**TTC7A Tetratricopeptide repeat domain 7A, Chlorocebus sabaeus**

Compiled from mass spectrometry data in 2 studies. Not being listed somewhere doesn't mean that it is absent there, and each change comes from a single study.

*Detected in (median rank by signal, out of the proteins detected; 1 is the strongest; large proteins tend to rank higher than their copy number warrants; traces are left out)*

• Vero E6 cells; #2300 of 4000 (1 study)
• Vero E6 cells (Chlorocebus sabaeus with Severe acute respiratory syndrome coronavirus 2); #2900 of 4300 (1 study)
• COS-7 cells; #5500 of 7900 (1 study)